# Propionyl-CoA carboxylase beta chain (BT_1686), Bacteroides thetaiotaomicron

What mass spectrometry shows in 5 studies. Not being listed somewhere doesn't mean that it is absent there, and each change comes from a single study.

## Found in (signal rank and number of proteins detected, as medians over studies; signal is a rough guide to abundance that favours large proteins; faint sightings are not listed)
• cultured cells | no. 130 of 1900 (4 studies, 99 to 190)
• cultured cells (Bacteroides thetaiotaomicron with Agathobacter rectalis) | no. 180 of 2000 (1 study)

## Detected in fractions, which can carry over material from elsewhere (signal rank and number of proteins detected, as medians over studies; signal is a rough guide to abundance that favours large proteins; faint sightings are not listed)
• cultured cells, membranes | no. 61 of 3200 (1 study)